High affinity cationic amino acid transporter 1 (Slc7a1) in Mus musculus

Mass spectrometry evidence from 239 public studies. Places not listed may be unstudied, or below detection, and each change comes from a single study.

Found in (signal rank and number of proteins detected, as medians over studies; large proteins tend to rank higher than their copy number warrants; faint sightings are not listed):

- Pfa1 cells; rank 570 of 4100 (1 study)
- cerebral microvessels; rank 570 of 2300 (1 study)
- brain endothelial cells; rank 860 of 4300 (5 studies, 710 to 2100)
- pancreas; rank 1200 of 7000 (3 studies, 1200 to 1300)
- pancreatic cancer cells; rank 1300 of 7100 (1 study)
- Neuro-2a cells; rank 1200 of 5200 (4 studies, 1100 to 2000)
- lung fibroblasts; rank 1600 of 7100 (1 study)
- IMG microglial cells; rank 1800 of 7700 (2 studies, 1600 to 2000)
- podocytes; rank 1800 of 7400 (1 study)
- intestinal organoids; rank 1600 of 5300 (2 studies, 860 to 2300)
- pluripotent stem cells; rank 1900 of 7000 (1 study)
- granulosa cells; rank 1300 of 3200 (1 study)
- TtT/GF cells; rank 1000 of 2000 (1 study)
- neural progenitor cells; rank 1900 of 6300 (1 study)
- ML-1 cells; rank 2000 of 7000 (1 study)
- CT26 cells; rank 1100 of 2100 (1 study)
- CD8+ T cells; rank 2200 of 6800 (9 studies, middle half 1800 to 2400)
- Paneth cells (Mus musculus with Salmonella enterica); rank 1800 of 4600 (1 study)
- hepatoma cells; rank 2500 of 8600 (1 study)
- NIH-3T3 cells; rank 2100 of 6200 (4 studies, 1500 to 3300)
- embryonic fibroblasts; rank 2200 of 6400 (22 studies, middle half 1500 to 2800)
- embryonic cerebral cortex; rank 2000 of 5300 (1 study)
- Hepa 1-6 cells; rank 2100 of 6100 (2 studies, 1300 to 2900)
- hippocampal neurons; rank 2300 of 7300 (2 studies, 1500 to 3200)
- Pfa1 embryonic fibroblasts; rank 1200 of 1900 (1 study)
- osteoclasts; rank 1600 of 3400 (1 study)
- cytotoxic T cells; rank 2300 of 6600 (5 studies, 1600 to 2600)
- GT1-7 cells; rank 1700 of 3700 (1 study)
- cortex; rank 2300 of 6700 (1 study)
- hematopoietic progenitor cells; rank 2300 of 6600 (1 study)
- RAW264.7 cells; rank 2100 of 5300 (3 studies, 1900 to 2900)
- Paneth cells; rank 2000 of 4600 (1 study)
- MPC3 cells; rank 1500 of 2500 (1 study)
- lymph node fibroblastic reticular cells; rank 1600 of 2800 (1 study)
- fibroblasts; rank 2400 of 6400 (2 studies, 1500 to 3400)
- kidney medullary cells; rank 2100 of 4200 (1 study)
- KP-1 cells; rank 1900 of 3600 (1 study)
- J774A.1 cells; rank 2500 of 5900 (1 study)
- B16 cells; rank 2400 of 5600 (1 study)
- NSC-34 cells; rank 2600 of 6300 (1 study)
- 3T3-L1 adipocytes; rank 1800 of 3000 (1 study)
- forebrain; rank 2900 of 7600 (1 study)
- LLC cells; rank 2500 of 5500 (1 study)
- spleen; rank 3100 of 8200 (4 studies, 1200 to 4600)
- KPK cells; rank 2100 of 3700 (1 study)
- CGR8 cells; rank 2700 of 6000 (1 study)
- jejunum; rank 3000 of 7600 (2 studies, 2500 to 3500)
- Ba/F3 cells; rank 2300 of 4300 (2 studies, 1500 to 3100)
- reticulocytes; rank 1800 of 2700 (1 study)
- NCU10K cells; rank 2100 of 3600 (1 study)
- oocytes; rank 2100 of 3600 (2 studies, 2000 to 2200)
- CLU177 cells; rank 2300 of 4100 (1 study)
- Th2 cells; rank 3000 of 7200 (2 studies, 2200 to 3900)
- embryonic stem cells; rank 2600 of 5300 (19 studies, middle half 1900 to 3100)
- cortical GFP-negative cells; rank 2500 of 4700 (1 study)
- spinal cord macrophages; rank 3300 of 8400 (1 study)
- T-cell blasts; rank 2400 of 4100 (1 study)
- primary myoblasts; rank 2400 of 4100 (1 study)
- cortical neurons; rank 3000 of 6500 (4 studies, 1500 to 3900)
- brainstem; rank 2200 of 3300 (1 study)
- colon epithelial cells; rank 2900 of 5800 (4 studies, 1600 to 4500)
- neural stem cells; rank 3100 of 6500 (2 studies, 2100 to 4100)
- mIMCD-3 cells; rank 2700 of 5100 (2 studies, 2200 to 3200)
- spinal cord neural stem cells; rank 2800 of 5400 (1 study)
- intestinal epithelial cells; rank 3300 of 7300 (1 study)
- submandibular gland; rank 2400 of 3900 (1 study)
- LM3 cells; rank 2900 of 5800 (1 study)
- induced regulatory T cells; rank 2400 of 3800 (1 study)
- MEF cells; rank 2800 of 5100 (1 study)
- lymph node T cells; rank 3300 of 7000 (1 study)
- pericytes; rank 2800 of 5000 (1 study)
- B16-F10 cells; rank 3400 of 7400 (1 study)
- fetal liver HSPCs; rank 2300 of 3300 (1 study)
- MIN6 cells; rank 3600 of 8300 (1 study)
- activated CD4+ T cells; rank 2700 of 4400 (1 study)
- calvarial osteoblasts; rank 2800 of 4800 (1 study)
- T cells; rank 3500 of 7400 (1 study)
- small intestine epithelium; rank 2800 of 4900 (1 study)
- primary neurons; rank 3900 of 9200 (1 study)
- BMA3.1A7 cells; rank 3100 of 5500 (1 study)
- cancer-associated fibroblasts; rank 3100 of 5500 (1 study)
- sperm; rank 2800 of 4200 (1 study)
- colon epithelium (Mus musculus with Citrobacter rodentium); rank 3400 of 6300 (1 study)
- blood progenitor cells; rank 3900 of 8300 (1 study)
- Hoxb8 progenitor cells; rank 3000 of 4800 (1 study)
- small cell lung cancer cells; rank 3300 of 5700 (1 study)
- γδT17 cells; rank 3400 of 6100 (1 study)
- pancreatic islets; rank 4100 of 8500 (2 studies, 3600 to 4500)
- cerebral cortex; rank 3400 of 5800 (2 studies, 3000 to 3800)
- dorsal root ganglion; rank 3900 of 7600 (2 studies, 2800 to 5000)
- natural killer cells; rank 3100 of 4600 (1 study)
- tenocytes; rank 3600 of 6200 (1 study)
- intestine; rank 4100 of 8000 (1 study)
- muscle stem cells; rank 3900 of 6900 (1 study)
- colon; rank 4400 of 8800 (3 studies, 1900 to 5200)
- activated B cells; rank 4100 of 7800 (2 studies, 2800 to 5400)
- ileum; rank 3700 of 6100 (1 study)
- CD4+ T cells; rank 4000 of 7100 (5 studies, 2700 to 4500)
- pancreatic epithelial cells; rank 3500 of 5400 (1 study)
- gastruloids; rank 3400 of 5000 (1 study)
- bone marrow-derived macrophages; rank 3800 of 6300 (3 studies, 3400 to 5000)
- N9 microglia; rank 3800 of 6300 (1 study)
- immortalized bone marrow-derived macrophages; rank 3800 of 6300 (1 study)
- pancreatic cancer organoids; rank 3500 of 5100 (1 study)
- brain; rank 4000 of 6800 (6 studies, 2200 to 5000)
- bone marrow; rank 4300 of 7600 (2 studies, 4200 to 4400)
- Th17 cells; rank 3900 of 6000 (1 study)
- testis; rank 4600 of 8400 (3 studies, 3100 to 6500)
- somites; rank 4400 of 7500 (1 study)
- MutuDC cells; rank 4100 of 6400 (1 study)
- anterior presomitic mesoderm; rank 4500 of 7500 (1 study)
- spinal cord stem cell cultures; rank 4600 of 7700 (1 study)
- retina; rank 4000 of 5800 (1 study)
- thymus; rank 4700 of 7900 (2 studies, 4400 to 5000)
- proximal colon; rank 4100 of 5900 (1 study)
- small intestine; rank 4500 of 6900 (1 study)
- stomach; rank 4800 of 7700 (3 studies, 3400 to 4800)
- posterior presomitic mesoderm; rank 4700 of 7400 (1 study)
- prefrontal cortex; rank 4400 of 6400 (1 study)
- spermatogonia; rank 4700 of 7300 (1 study)
- B cells; rank 4800 of 7500 (1 study)
- spermatocytes; rank 4800 of 7000 (1 study)

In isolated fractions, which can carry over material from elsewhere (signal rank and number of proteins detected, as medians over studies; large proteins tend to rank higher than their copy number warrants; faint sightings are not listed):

- embryonic stem cells, cell surface; rank 37 of 1000 (1 study)
- M1 myeloid leukemia cells, cell surface; rank 42 of 800 (1 study)
- B16-F1R2 cells, extracellular vesicles; rank 60 of 1500 (1 study)
- B16-F1 cells, extracellular vesicles; rank 61 of 1500 (1 study)
- B16-F10 cells, extracellular vesicles; rank 71 of 1400 (2 studies, 68 to 74)
- E0771 LM2 cells, plasma membrane; rank 120 of 3300 (1 study)
- embryonic fibroblasts, cell surface; rank 64 of 570 (1 study)
- TKE2 cells, extracellular vesicles; rank 95 of 1200 (1 study)
- HCA1 hepatocellular carcinoma cells, extracellular vesicles; rank 76 of 560 (1 study)
- K7M2 cells, extracellular vesicles; rank 110 of 700 (1 study)
- T-cell blasts, exosomes; rank 360 of 3100 (1 study)
- pancreatic cancer cells, cell surface; rank 160 of 590 (1 study)
- cultured cancer cell lines, extracellular vesicles; rank 310 of 1400 (1 study)
- MH-S cells, extracellular vesicles; rank 550 of 4300 (1 study)
- T-cell blasts, T-cell immunological synaptosomes; rank 580 of 3300 (1 study)
- hepatic stellate cells, membranes; rank 650 of 3900 (1 study)
- brain endothelial cells, extracellular vesicles; rank 740 of 4900 (1 study)
- cytotoxic T cells, extracellular vesicles; rank 420 of 1500 (1 study)
- GT1-7 cells, mitochondria; rank 700 of 3400 (1 study)
- GT1-7 cells, light organelle pellet; rank 900 of 3500 (1 study)
- bone marrow, membranes; rank 1400 of 8500 (1 study)
- small intestinal epithelial cells, membranes; rank 1300 of 6400 (1 study)
- mesothelial cells, membranes; rank 1200 of 6000 (1 study)
- embryonic fibroblasts, membranes; rank 1100 of 3700 (1 study)
- brain microvessels, microvascular fragments; rank 2100 of 9100 (1 study)

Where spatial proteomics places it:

- plasma membrane; cortical neurons, E14TG2a cells

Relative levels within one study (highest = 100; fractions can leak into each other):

- fractions of 4T1 cells: small extracellular vesicles 100, motile vesicles 63, blebbisomes 59, large extracellular vesicles 36, down to 2800 g pellet 29

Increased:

- LPS + IL-4 stimulation vs naive [primary B cells from mouse lymph nodes, activated in culture]: 8.3× (n=3)
- MYCi361 vs untreated, both activated [primary B cells from mouse lymph nodes]: 1.9× (n=3)
- activated vs naive [primary B cells from mouse lymph nodes]: 4.7× (n=3)
- LPS and IL-4 (24 h) vs naive [CD19+ B cells sorted from lymph nodes of adult C57BL/6 mice]: 4.7× (n=3)
- TLR9 ligand added vs none, in wild-type B cells stimulated with anti-IgM and anti-CD40 [splenic CD23+ B cells from mice, purified and stimulated in vitro]: 2× (n=4)
- TLR9 ligand added vs none, in Rock1 knockout B cells stimulated with anti-IgM and anti-CD40 [splenic CD23+ B cells from mice, purified and stimulated in vitro]: 1.8× (n=4)
- anti-CD40 (40 h) vs naive [B cells purified from lymph nodes of adult C57BL/6 mice]: 2.3× (n=3)
- anti-CD40 + IL-4 (40 h) vs naive [B cells purified from lymph nodes of adult C57BL/6 mice]: 4.7× (n=3)
- anti-IgM (40 h) vs naive [B cells purified from lymph nodes of adult C57BL/6 mice]: 4.2× (n=3)
- anti-IgM + anti-CD40 (40 h) vs naive [B cells purified from lymph nodes of adult C57BL/6 mice]: 5.8× (n=3); this study has 2 more such comparisons
- leukemia with heterozygous mutant IL7R vs control pro/pre-B cells [sorted CD45-intermediate B220-intermediate IgM-negative pro- and pre-B cell precursors from bone marrow of mice]: quantified only in IL7R het leukemia (n=3)
- leukemia with homozygous mutant IL7R vs control pro/pre-B cells [sorted CD45-intermediate B220-intermediate IgM-negative pro- and pre-B cell precursors from bone marrow of mice]: quantified only in IL7R hom leukemia (n=3)
- CD3/CD28 activation for 24 h vs non-stimulated, empty vector [primary CD4+ T cells from mice transduced with an empty vector]: 1.7× (n=4)
- CD3/CD28 activation for 48 h vs non-stimulated, empty vector [primary CD4+ T cells from mice transduced with an empty vector]: 1.6× (n=4)
- CD3/CD28 stimulation for 48 h vs not stimulated, Foxk1 knockout [CD8+ T cells from wild-type mice]: 7.2× (n=4)
- wild-type C. rodentium-attached cells (6 dpi) vs uninfected [EpCAM+ colonic epithelial cells sorted from distal colon of C57BL/6 mice]: 1.9× (n=3)
- CRM12 C. rodentium-attached cells (6 dpi) vs uninfected [EpCAM+ colonic epithelial cells sorted from distal colon of C57BL/6 mice]: 2.3× (n=3)
- day 3 vs day 0 of reprogramming, wild-type [mouse embryonic fibroblasts and early iPSC colonies during reprogramming with Yamanaka factors]: 2× (n=3)
- day 3 vs day 0 of reprogramming, CYLD-deficient [mouse embryonic fibroblasts and early iPSC colonies during reprogramming with Yamanaka factors]: 1.6× (n=3)
- 6-AN/Cys@ZIF-8 (24 h) vs untreated [mouse Hepa1-6 hepatoma cells]: 2× (n=4)
- Kras G12D induction (doxycycline 24 h) vs uninduced [RNA-crosslinked protein interface fraction (OOPS) of mouse iKras pancreatic ductal adenocarcinoma cells]: 1.9× (n=6)
- LPS (24 h) vs untreated [immortalized mouse macrophages (wild type)]: 1.8× (n=3)
- LPS (24 h) vs untreated, in MARCKS knockout cells [immortalized mouse macrophages with CRISPR MARCKS knockout]: 2× (n=3)
- wild-type Citrobacter rodentium infection vs uninfected [intestinal epithelial cells isolated from the colon of mice]: 1.6× (n=2)
- Mycobacterium tuberculosis infection (MOI 5, 24 h) vs uninfected [J774.2 mouse macrophage cells]: 1.8× (n=3)
- Slc33a1 knockout with empty vector vs Slc33a1 cDNA add-back [Slc33a1 knockout KPK mouse lung cancer cells]: 2× (n=3)
- Neisseria OMVs (50 µg/mL, 24 h) vs PBS [mouse macrophages in culture]: 2.6× (n=3)
- IL-4 and IL-33 vs untreated [cultured primary mouse mast cells]: 2× (n=4)
- IgE, IL-4 and IL-33 vs untreated [cultured primary mouse mast cells]: 1.9× (n=4)
- low arginine vs normal arginine medium, both with DMSO [mouse MBEC4 brain microvascular endothelial cells]: 1.6× (n=3)
- osmotic stress (sucrose 450 mosm/L, 24 h) vs control medium, both mock transfected [mouse embryonic fibroblast (MEF) cells]: 2.5× (n=5)
- osmotic stress (sucrose 450 mosm/L, 24 h) vs control medium, both Bpgm knockdown [mouse embryonic fibroblast (MEF) cells]: 2.7× (n=5)
- 24 h activation with anti-CD3/CD28 vs resting, young mice [naive CD4+ T cells purified from spleens of mice]: quantified only in young activated (n=3)
- postnatal day 5 vs day 2 [oocytes isolated from mouse ovaries]: quantified only in P5 (n=6)
- postnatal day 10 vs day 5 [oocytes isolated from mouse ovaries]: 1.9× (n=6)
- postnatal day 15 vs day 10 [oocytes isolated from mouse ovaries]: 1.5× (n=6)

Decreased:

- 4 weeks vs 1 week of age [brain of C57BL/6J mice]: 2× (n=9)
- C. rodentium-attached vs non-attached cells, wild-type infection at 6 dpi [EpCAM+ colonic epithelial cells sorted from distal colon of C57BL/6 mice]: 1.8× (n=3)
- C. rodentium-attached vs non-attached cells, CRM12 infection at 6 dpi [EpCAM+ colonic epithelial cells sorted from distal colon of C57BL/6 mice]: 1.5× (n=3)
- 24 h of epiblast-like cell induction vs untreated [mouse embryonic stem cells (E14TG2a) differentiated towards epiblast-like cells]: 2.2× (n=4)
- 48 h of epiblast-like cell induction vs untreated [mouse embryonic stem cells (E14TG2a) differentiated towards epiblast-like cells]: 3.7× (n=4)
- 72 h of epiblast-like cell induction vs untreated [mouse embryonic stem cells (E14TG2a) differentiated towards epiblast-like cells]: 3.7× (n=4)
- epiblast-like cells (48 h differentiation) vs naive embryonic stem cells, both wild type [epiblast-like cells differentiated for 48 h from mouse J1 embryonic stem cells vs naive mouse J1 embryonic stem cells cultured in 2i/LIF]: 2.7× (n=3)
- 50 nM rapamycin (40 h) vs DMSO in Elp3 knockout cells [mouse EPP2 pancreatic cancer cells with doxycycline-induced Cas9]: 2.3× (n=5)
- 48 h vs 0 h [mouse embryonic stem cell-derived gastruloids]: quantified only in 0 h (n=3)
- 72 h vs 0 h [mouse embryonic stem cell-derived gastruloids]: quantified only in 0 h (n=3)
- 120 h vs 0 h [mouse embryonic stem cell-derived gastruloids]: 1.5× (n=3)
- differentiated enterocyte-like state (Wnt inhibition with IWP-2) vs crypt-like state (Wnt stimulation with CHIR99021) [mini-gut organoids grown from mouse Lgr5+ intestinal stem cells in Matrigel]: 2.3× (n=3)
- differentiated (Wnt inhibition, IWP-2) vs crypt-like (Wnt stimulation, CHIR99021) [mini-gut organoids grown in Matrigel from mouse Lgr5+ intestinal stem cells]: 2.4× (n=3)
- GCN2iB vs DMSO, in normal arginine medium [mouse MBEC4 brain microvascular endothelial cells]: 2.4× (n=3)
- GCN2iB vs DMSO, in low arginine medium [mouse MBEC4 brain microvascular endothelial cells]: 2.6× (n=3)
- tirapazamine-resistant subline (kept in 5 µM tirapazamine) vs parental line [mouse MH22a hepatoma cells]: 2.6× (n=3)
- Erk1 R84H vs wild-type Erk1, day 3 [NIH3T3 mouse fibroblast stable clones expressing human Erk1]: 1.7× (n=3)
- postnatal day 21 vs day 15 [oocytes isolated from mouse ovaries]: 1.5× (n=6)
- siRNA knockdown vs negative control siRNA [cultured NG2-positive pericytes from mouse skin]: 1.7× (n=3)
- IFN-γ and LPS (24 h) vs untreated [mouse RAW264.7 macrophage cell line]: 3.1× (n=3, technical repeats)
- 14-week-old vs 4-week-old females [sciatic nerve of C57BL/6J mice]: quantified only in female 4 wk (n=3)
- 4 weeks vs 1 week of age [spleen of C57BL/6J mice]: 1.7× (n=10)

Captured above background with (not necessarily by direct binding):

- FZD4-BioID pull-down vs GFP-BioID pull-down [streptavidin pull-downs of V5-FZD4-BioID from mouse bEnd.3 brain endothelial cells vs streptavidin pull-downs of GFP-BioID from mouse bEnd.3 brain endothelial cells]: 2.4× (n=2)
- hydroxylamine-treated vs no-hydroxylamine control, untreated cells [acyl-biotin exchange pull-downs from immortalized mouse bone marrow-derived macrophages]: quantified only in untreated HA+ (n=3)
- hydroxylamine-treated vs no-hydroxylamine control, LPS-stimulated cells [acyl-biotin exchange pull-downs from immortalized mouse bone marrow-derived macrophages]: quantified only in LPS HA+ (n=3)

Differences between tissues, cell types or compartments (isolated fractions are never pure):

- brain capillary fraction vs whole brain lysate [Mus musculus]: 12× higher (n=4)
- isolated brain endothelial cells vs full brain tissue [Mus musculus]: 18× higher (n=4)
- Lgr5-high cells vs Lgr5-low cells [Mus musculus]: 1.5× higher (n=12)
- nucleus vs cytosol [mouse neural stem cells]: 1.8× higher (n=4)
- TIS vs parental cell lysate [Mus musculus T-cell blasts]: 8.1× higher (n=3)
- exosomes vs parental cell lysate [Mus musculus T-cell blasts]: 42× higher (n=3)
- TIS vs parental cell lysate [Mus musculus T-cell blasts]: 31× higher (n=3)
- exosomes vs parental cell lysate [Mus musculus T-cell blasts]: 33× higher (n=3)

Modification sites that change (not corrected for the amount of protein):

- S455 phosphorylation (Q09143): HBSS starvation (1 h) vs fed DMEM, in ULK1-re-expressing cells [ULK1/ULK2 double knockout mouse embryonic fibroblasts]: 3.1× higher (n=5)
- S457 phosphorylation (Q09143): HBSS starvation (1 h) vs fed DMEM, in ULK1-re-expressing cells [ULK1/ULK2 double knockout mouse embryonic fibroblasts]: 1.8× higher (n=5)
- S457 phosphorylation (Q09143): human ULK1 re-expression vs vector control, both starved in HBSS [ULK1/ULK2 double knockout mouse embryonic fibroblasts]: 4.1× higher (n=5)